**Soluble cytoplasmic proteome of exponentially growing Staphylococcus aureus Newman (gel-based fractionation, Orbitrap Velos Pro) (1 to 292 of 1461)**

Staphylococcus aureus strain Newman was cultured in tryptic soy broth at 37 °C and collected in exponential growth at an optical density of 1. Mechanically released soluble proteins were separated by one-dimensional SDS gel electrophoresis, digested in-gel with trypsin and measured label-free on an Orbitrap Velos Pro. The work aimed to detect small proteins of up to 100 amino acids.

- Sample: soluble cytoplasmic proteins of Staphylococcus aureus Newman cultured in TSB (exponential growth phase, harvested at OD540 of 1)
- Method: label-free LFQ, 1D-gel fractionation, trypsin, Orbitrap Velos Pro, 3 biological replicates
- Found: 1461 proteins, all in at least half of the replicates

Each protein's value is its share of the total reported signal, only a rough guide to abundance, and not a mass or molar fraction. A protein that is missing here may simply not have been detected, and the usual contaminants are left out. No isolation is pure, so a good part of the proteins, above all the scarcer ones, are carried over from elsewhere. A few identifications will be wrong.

glyceraldehyde 3-phosphate dehydrogenase 1 (gi|151220953): 17000 ppm; elongation factor Tu (gi|151220722): 16000 ppm; 50S ribosomal protein L21 (gi|151221761): 16000 ppm; phosphopyruvate hydratase (gi|151220957): 16000 ppm; 50S ribosomal protein L5 (gi|151222352): 14000 ppm; 50S ribosomal protein L1 (gi|151220712): 10000 ppm; 30S ribosomal protein S4 (gi|151221825): 10000 ppm; 30S ribosomal protein S13 (gi|151222340): 10000 ppm; dihydrolipoamide dehydrogenase (gi|151221174): 9600 ppm; 30S ribosomal protein S11 (gi|151222339): 9300 ppm; 30S ribosomal protein S10 (gi|151222365): 9200 ppm; 50S ribosomal protein L17 (gi|151222337): 8000 ppm; inosine-5-monophosphate dehydrogenase (gi|151220592): 8000 ppm; F0F1 ATP synthase subunit alpha (gi|151222221): 8000 ppm; serine-protein kinase RsbW (gi|151222183): 8000 ppm; 50S ribosomal protein L6 (gi|151222349): 7900 ppm; bifunctional phosphoribosylaminoimidazolecarboxamide formyltransferase/IMP cyclohydrolase (gi|151221153): 7600 ppm; 50S ribosomal protein L22 (gi|151222359): 7600 ppm; 50S ribosomal protein L2 (gi|151222361): 7500 ppm; 50S ribosomal protein L29 (gi|151222356): 7100 ppm; 50S ribosomal protein L13 (gi|151222332): 6900 ppm; 6-phosphogluconate dehydrogenase (gi|151221629): 6900 ppm; hypothetical protein NWMN_1632 (gi|151221844): 6800 ppm; glutamine synthetase (gi|151221429): 6700 ppm; alkyl hydroperoxide reductase subunit C (gi|151220584): 6600 ppm; 30S ribosomal protein S5, partial (gi|151222347): 6600 ppm; 50S ribosomal protein L10 (gi|151220713): 6400 ppm.
F0F1 ATP synthase subunit beta (gi|151222219): 6400 ppm; DNA-directed RNA polymerase subunit alpha (gi|151222338): 6300 ppm; aspartyl/glutamyl-tRNA amidotransferase subunit B (gi|151222049): 6200 ppm; glucose-6-phosphate isomerase (gi|151221045): 6100 ppm; superoxide dismutase Mn/Fe family protein (gi|151221668): 6000 ppm; acetate kinase (gi|151221817): 6000 ppm; 30S ribosomal protein S16 (gi|151221360): 6000 ppm; 30S ribosomal protein S12 (gi|151220719): 6000 ppm; 50S ribosomal protein L19 (gi|151221363): 5700 ppm; 50S ribosomal protein L20 (gi|151221784): 5700 ppm; 50S ribosomal protein L14 (gi|151222354): 5700 ppm; malate:quinone oxidoreductase (gi|151222716): 5600 ppm; phosphoribosylformylglycinamidine synthase I (gi|151221148): 5600 ppm; cell division protein FtsZ (gi|151221308): 5500 ppm; putative translaldolase (gi|151221884): 5500 ppm; 30S ribosomal protein S3 (gi|151222358): 5400 ppm; phosphoglycerate kinase (gi|151220954): 5300 ppm; 30S ribosomal protein S1 (gi|151221597): 5300 ppm; transcriptional repressor CodY (gi|151221377): 5300 ppm; succinyl-CoA synthetase subunit beta (gi|151221367): 5300 ppm; 50S ribosomal protein L4 (gi|151222363): 5200 ppm; fumarylacetoacetate hydrolase family protein (gi|151221051): 5100 ppm; phosphoribosylamine--glycine ligase (gi|151221154): 5000 ppm; alkaline shock protein 23 (gi|151222298): 5000 ppm; phosphoenolpyruvate-protein phosphatase (gi|151221162): 4900 ppm; 50S ribosomal protein L27 (gi|151221759): 4800 ppm; hypothetical protein NWMN_1739 (gi|151221951): 4700 ppm.
pyruvate dehydrogenase E1 component, alpha subunit (gi|151221171): 4600 ppm; 30S ribosomal protein S8 (gi|151222350): 4600 ppm; hypothetical protein NWMN_0811 (gi|151221023): 4600 ppm; pyruvate kinase (gi|151221804): 4500 ppm; uridylate kinase (gi|151221380): 4500 ppm; DNA polymerase III subunit beta (gi|151220214): 4500 ppm; triosephosphate isomerase (gi|151220955): 4400 ppm; accessory regulator A (gi|151220800): 4400 ppm; molecular chaperone DnaK (gi|151221695): 4400 ppm; 30S ribosomal protein S7 (gi|151220720): 4200 ppm; cysteine synthase-like protein (gi|151220687): 4200 ppm; fructose-bisphosphate aldolase (gi|151222241): 4200 ppm; DNA-binding protein HU (gi|151221594): 4200 ppm; adenylosuccinate lyase (gi|151222058): 3900 ppm; transketolase (gi|151221466): 3700 ppm; 30S ribosomal protein S9 (gi|151222331): 3600 ppm; adenylosuccinate synthetase (gi|151220228): 3600 ppm; 50S ribosomal protein L25/general stress protein Ctc (gi|151220676): 3600 ppm; elongation factor G (gi|151220721): 3600 ppm; serine hydroxymethyltransferase (gi|151222229): 3600 ppm; 50S ribosomal protein L15 (gi|151222345): 3500 ppm; glycyl-tRNA synthetase (gi|151221680): 3500 ppm; elongation factor Ts (gi|151221379): 3500 ppm; phosphoribosylaminoimidazole carboxylase catalytic subunit (gi|151221145): 3400 ppm; 50S ribosomal protein L7/L12 (gi|151220714): 3300 ppm; transcription elongation factor NusA (gi|151221388): 3300 ppm; uracil phosphoribosyltransferase (gi|151222228): 3300 ppm.
chaperonin GroEL (gi|151222149): 3200 ppm; ferritin (gi|151222043): 3200 ppm; aspartyl/glutamyl-tRNA amidotransferase subunit A (gi|151222050): 3100 ppm; enoyl-(acyl carrier protein) reductase (gi|151221093): 3100 ppm; hypothetical protein NWMN_0677 (gi|151220889): 3100 ppm; 50S ribosomal protein L11 (gi|151220711): 2900 ppm; DNA-directed RNA polymerase subunit beta (gi|151220716): 2900 ppm; RNA-metabolising metallo-beta-lactamase (gi|151221396): 2900 ppm; catalase (gi|151221458): 2900 ppm; formate--tetrahydrofolate ligase (gi|151221837): 2800 ppm; universal stress protein family protein (gi|151221816): 2800 ppm; thioredoxin (gi|151221269): 2800 ppm; pyruvate dehydrogenase E1 component, beta subunit (gi|151221172): 2700 ppm; naphthoate synthase (gi|151221127): 2700 ppm; 2-C-methyl-D-erythritol 4-phosphate cytidylyltransferase (gi|151220401): 2700 ppm; accessory regulator R (gi|151222407): 2600 ppm; 50S ribosomal protein L30 (gi|151222346): 2600 ppm; phosphoribosylaminoimidazole-succinocarboxamide synthase (gi|151221147): 2600 ppm; 30S ribosomal protein S2 (gi|151221378): 2600 ppm; glucosamine--fructose-6-phosphate aminotransferase (gi|151222268): 2600 ppm; seryl-tRNA synthetase (gi|151220220): 2500 ppm; 3-oxoacyl-(acyl-carrier-protein) synthase II (gi|151221066): 2500 ppm; asparaginyl-tRNA synthetase (gi|151221577): 2400 ppm; phosphoglucosamine mutase (gi|151222274): 2400 ppm; aldehyde dehydrogenase family protein (gi|151222238): 2400 ppm; D-alanine aminotransferase (gi|151221855): 2400 ppm; ABC transporter ATP-binding protein (gi|151221515): 2400 ppm.
accessory regulator A-like protein (gi|151220268): 2400 ppm; immunodominant antigen A (gi|151222681): 2300 ppm; arginyl-tRNA synthetase (gi|151220791): 2300 ppm; ATP-dependent Clp protease proteolytic subunit (gi|151220948): 2300 ppm; FeS assembly protein SufB (gi|151221001): 2300 ppm; GTP-binding protein EngA (gi|151221596): 2300 ppm; hypothetical protein NWMN_1871 (gi|151222083): 2300 ppm; chaperone protein HchA (gi|151220725): 2300 ppm; phosphoglyceromutase (gi|151220956): 2300 ppm; DNA-directed RNA polymerase subunit beta (gi|151220717): 2300 ppm; MHC class II analog protein (gi|151222084): 2200 ppm; hypothetical protein NWMN_1806 (gi|151222018): 2200 ppm; hypoxanthine phosphoribosyltransferase (gi|151220684): 2200 ppm; phosphomethylpyrimidine kinase (gi|151220755): 2200 ppm; ATP-dependent protease ATP-binding subunit ClpX (gi|151221780): 2200 ppm; hypothetical protein NWMN_1746 (gi|151221958): 2200 ppm; 50S ribosomal protein L16 (gi|151222357): 2200 ppm; hypothetical protein NWMN_1136 (gi|151221348): 2200 ppm; 3-hydroxy-3-methylglutaryl coenzyme A synthase (gi|151222658): 2200 ppm; CTP synthetase (gi|151222243): 2100 ppm; ATP-dependent RNA helicase DEAD box family protein (gi|151222197): 2100 ppm; acetoin reductase (gi|151220283): 2100 ppm; 50S ribosomal protein L23 (gi|151222362): 2100 ppm; glutamate-1-semialdehyde aminotransferase (gi|151221773): 2100 ppm; 50S ribosomal protein L3 (gi|151222364): 2100 ppm; regulatory protein SpoVG (gi|151220673): 2100 ppm; redox-sensing transcriptional repressor Rex (gi|151222165): 2100 ppm.
glucose-6-phosphate 1-dehydrogenase (gi|151221624): 2000 ppm; coenzyme A disulfide reductase (gi|151221053): 2000 ppm; amidophosphoribosyltransferase (gi|151221150): 2000 ppm; alkyl hydroperoxide reductase subunit F (gi|151220583): 1900 ppm; 3-methyl-2-oxobutanoate hydroxymethyltransferase (gi|151222708): 1900 ppm; RNAIII-activating protein TRAP (gi|151221938): 1900 ppm; fructose-1,6-bisphosphate aldolase (gi|151222715): 1900 ppm; 50S ribosomal protein L24 (gi|151222353): 1900 ppm; hypothetical protein NWMN_0956 (gi|151221168): 1900 ppm; lysyl-tRNA synthetase (gi|151220691): 1900 ppm; amino acid ABC transporter amino acid-binding protein (gi|151222525): 1900 ppm; dihydroorotase (gi|151221324): 1900 ppm; L-lactate dehydrogenase (gi|151220388): 1800 ppm; universal stress protein family protein (gi|151221812): 1800 ppm; D-alanine--poly(phosphoribitol) ligase subunit 2 (gi|151221017): 1800 ppm; MarR family regulatory protein (gi|151220867): 1800 ppm; UDP-N-acetylglucosamine 1-carboxyvinyltransferase (gi|151222216): 1800 ppm; hypothetical protein NWMN_1635 (gi|151221847): 1800 ppm; hypothetical protein NWMN_1135 (gi|151221347): 1800 ppm; 4-amino-4-deoxychorismate lyase (gi|151220896): 1800 ppm; hypothetical protein NWMN_0470 (gi|151220682): 1800 ppm; recombinase A (gi|151221406): 1800 ppm; cell division protein FtsA (gi|151221307): 1700 ppm; oligoendopeptidase F (gi|151221082): 1700 ppm; tyrosyl-tRNA synthetase (gi|151221834): 1700 ppm; aldo/keto reductase family protein (gi|151220884): 1600 ppm; cysteinyl-tRNA synthetase (gi|151220704): 1600 ppm.
hypothetical protein NWMN_0948 (gi|151221160): 1600 ppm; hypothetical protein NWMN_2371 (gi|151222583): 1600 ppm; hypothetical protein NWMN_2072 (gi|151222284): 1600 ppm; isocitrate dehydrogenase (gi|151221799): 1600 ppm; glutamyl-tRNA synthetase (gi|151220702): 1600 ppm; hypothetical protein NWMN_2048 (gi|151222260): 1600 ppm; tRNA (uracil-5-)-methyltransferase Gid (gi|151221373): 1600 ppm; GMP synthase (gi|151220593): 1600 ppm; prolyl-tRNA synthetase (gi|151221385): 1500 ppm; hydrolase (gi|151221012): 1500 ppm; xanthine phosphoribosyltransferase (gi|151220590): 1500 ppm; malonyl CoA-acyl carrier protein transacylase (gi|151221352): 1500 ppm; hypothetical protein NWMN_0364 (gi|151220576): 1500 ppm; polynucleotide phosphorylase/polyadenylase (gi|151221395): 1500 ppm; (3R)-hydroxymyristoyl-ACP dehydratase (gi|151222215): 1500 ppm; F0F1 ATP synthase subunit gamma (gi|151222220): 1500 ppm; hypothetical protein NWMN_2506 (gi|151222718): 1500 ppm; 50S ribosomal protein L18 (gi|151222348): 1500 ppm; pur operon repressor (gi|151220671): 1400 ppm; 30S ribosomal protein S17 (gi|151222355): 1400 ppm; phosphoribosylformylglycinamidine synthase II (gi|151221149): 1400 ppm; GTP-dependent nucleic acid-binding protein EngD (gi|151220567): 1400 ppm; 30S ribosomal protein S19 (gi|151222360): 1400 ppm; aminopeptidase PepS (gi|151222029): 1400 ppm; phosphoribosylaminoimidazole carboxylase ATPase subunit (gi|151221146): 1400 ppm; dipeptidase PepV (gi|151221856): 1400 ppm; F0F1 ATP synthase subunit delta (gi|151222222): 1400 ppm.
D-alanine--poly(phosphoribitol) ligase subunit 1 (gi|151221015): 1400 ppm; UDP-N-acetylmuramoyl-L-alanyl-D-glutamate synthetase (gi|151221305): 1400 ppm; hypothetical protein NWMN_1528 (gi|151221740): 1400 ppm; L-lactate dehydrogenase 2 (gi|151222711): 1300 ppm; hypothetical protein NWMN_0494 (gi|151220706): 1300 ppm; 6-phosphofructokinase (gi|151221805): 1300 ppm; aspartyl-tRNA synthetase (gi|151221744): 1300 ppm; branched-chain alpha-keto acid dehydrogenase subunit E2 (gi|151221173): 1300 ppm; pyruvate oxidase (gi|151222650): 1300 ppm; translation initiation factor IF-3 (gi|151221786): 1300 ppm; hypothetical protein NWMN_0685 (gi|151220897): 1300 ppm; hypothetical protein NWMN_1479 (gi|151221691): 1200 ppm; nicotinate phosphoribosyltransferase (gi|151222063): 1200 ppm; thioredoxin reductase (gi|151220944): 1200 ppm; thiol peroxidase (gi|151221819): 1200 ppm; Hsp33-like chaperonin (gi|151220686): 1200 ppm; acetyl-CoA carboxylase biotin carboxylase subunit (gi|151221643): 1200 ppm; phosphotransferase system glucose-specific IIA component (gi|151221545): 1200 ppm; pyridoxal biosynthesis lyase PdxS (gi|151220693): 1200 ppm; preprotein translocase, YajC subunit (gi|151221752): 1200 ppm; 30S ribosomal protein S6 (gi|151220569): 1200 ppm; anti-sigma B factor antagonist (gi|151222184): 1200 ppm; glycerol kinase (gi|151221420): 1200 ppm; UDP-N-acetylmuramoylalanyl-D-glutamate--L-lysine ligase (gi|151221100): 1200 ppm; 50S ribosomal protein L9 (gi|151220226): 1200 ppm; putative manganese-dependent inorganic pyrophosphatase (gi|151222069): 1200 ppm; NADP-dependent malic enzyme, malate dehydrogenase (gi|151221808): 1100 ppm.
phosphotransacetylase (gi|151220763): 1100 ppm; RNA polymerase sigma factor RpoD (gi|151221676): 1100 ppm; cytidylate kinase (gi|151221598): 1100 ppm; bacterioferritin comigratory protein (gi|151221967): 1100 ppm; ribose-phosphate pyrophosphokinase (gi|151220675): 1100 ppm; 30S ribosomal protein S20 (gi|151221700): 1100 ppm; sucrose-6-phosphate hydrolase (gi|151222160): 1100 ppm; glycosyl transferase group 2 family protein (gi|151220404): 1100 ppm; aconitate hydratase (gi|151221475): 1100 ppm; FeS assembly protein SufD (gi|151220998): 1100 ppm; adenylate kinase (gi|151222343): 1000 ppm; FeS assembly ATPase SufC (gi|151220997): 1000 ppm; dehydrogenase family protein (gi|151222413): 1000 ppm; methicillin resistance protein FemA (gi|151221498): 1000 ppm; glutamine amidotransferase subunit PdxT (gi|151220694): 1000 ppm; peptide deformylase (gi|151221169): 980 ppm; purine nucleoside phosphorylase (gi|151222254): 960 ppm; S-adenosylmethionine synthetase (gi|151221892): 950 ppm; putative heme peroxidase (gi|151220762): 950 ppm; thioredoxin-like protein (gi|151221849): 950 ppm; hypothetical protein NWMN_2282 (gi|151222494): 940 ppm; hypothetical protein NWMN_0533 (gi|151220745): 930 ppm; hypothetical protein NWMN_0972 (gi|151221184): 920 ppm; glutamate-1-semialdehyde aminotransferase (gi|151221968): 920 ppm; ATP-dependent Clp protease, ATP-binding subunit ClpC (gi|151222660): 910 ppm; uridine kinase (gi|151221724): 900 ppm; hypothetical protein NWMN_0676 (gi|151220888): 900 ppm.
guanylate kinase (gi|151221332): 900 ppm; citrate synthase (gi|151221800): 890 ppm; hypothetical protein NWMN_1730 (gi|151221942): 880 ppm; bifunctional autolysin precursor (gi|151221134): 880 ppm; hypothetical protein NWMN_1476 (gi|151221688): 860 ppm; transcription antitermination protein (gi|151220710): 840 ppm; haloacid dehalogenase-like hydrolase (gi|151222266): 840 ppm; bifunctional 3-deoxy-7-phosphoheptulonate synthase/chorismate mutase (gi|151221842): 840 ppm; staphylococcal accessory gene regulator A (gi|151222158): 830 ppm; glycine dehydrogenase subunit 2 (gi|151221651): 830 ppm; NAD-specific glutamate dehydrogenase (gi|151221040): 830 ppm; phosphopentomutase (gi|151220295): 830 ppm; 2-amino-3-ketobutyrate coenzyme A ligase (gi|151220724): 820 ppm; sigma 54 modulation protein (gi|151220933): 820 ppm; haloacid dehalogenase-like hydrolase (gi|151221455): 810 ppm; 5-methylthioadenosine/S-adenosylhomocysteine nucleosidase (gi|151221713): 810 ppm; 3-oxoacyl-[acyl-carrier protein] reductase (gi|151221353): 800 ppm; phage cI-like repressor (gi|151222133): 800 ppm; putative GTP cyclohydrolase (gi|151220741): 800 ppm; phosphoribosylaminoimidazole synthetase (gi|151221151): 800 ppm; UDP-N-acetylmuramate--L-alanine ligase (gi|151221845): 800 ppm; isochorismatase family protein (gi|151222068): 800 ppm; co-chaperonin GroES (gi|151222150): 790 ppm; ATP-dependent protease ATP-binding subunit HslU (gi|151221376): 790 ppm; glycine betaine aldehyde dehydrogenase (gi|151222722): 780 ppm; phage repressor (gi|151222024): 780 ppm; acetyl-CoA carboxylase subunit beta (gi|151221807): 780 ppm.
carbamoyl phosphate synthase large subunit (gi|151221326): 780 ppm; hypothetical protein NWMN_1530 (gi|151221742): 780 ppm; 1-pyrroline-5-carboxylate dehydrogenase (gi|151222666): 760 ppm; hypothetical protein NWMN_1197 (gi|151221409): 760 ppm; cysteine desulfurase SufS subfamily protein (gi|151220999): 750 ppm; secretory antigen precursor SsaA (gi|151222411): 750 ppm; hypothetical protein NWMN_1645 (gi|151221857): 740 ppm; signal recognition particle-docking protein FtsY (gi|151221357): 740 ppm; glycosyl transferase, group 1 family protein (gi|151221118): 730 ppm; oxidoreductase (gi|151221890): 730 ppm; cytosol aminopeptidase (gi|151221024): 720 ppm; hypothetical protein NWMN_0775 (gi|151220987): 710 ppm; aldehyde dehydrogenase-like protein (gi|151220325): 710 ppm; UDP-N-acetylglucosamine 1-carboxyvinyltransferase (gi|151222240): 710 ppm; acyl carrier protein (gi|151221354): 710 ppm; peptidoglycan pentaglycine interpeptide biosynthesis protein (gi|151222375): 700 ppm; trigger factor (gi|151221781): 700 ppm; hypothetical protein NWMN_1317 (gi|151221529): 700 ppm; glutamate racemase (gi|151221275): 700 ppm; branched-chain amino acid aminotransferase (gi|151220728): 690 ppm; glucokinase (gi|151221663): 680 ppm; MutT/nudix family protein (gi|151221783): 680 ppm.

Ribosomal proteins from both subunits make up a large part of the top ranks, alongside EF-Tu and the glycolytic enzymes glyceraldehyde-3-phosphate dehydrogenase 1 and enolase. This reflects the high translational capacity of growing cells. Alkyl hydroperoxide reductase C and Mn/Fe superoxide dismutase are also abundant.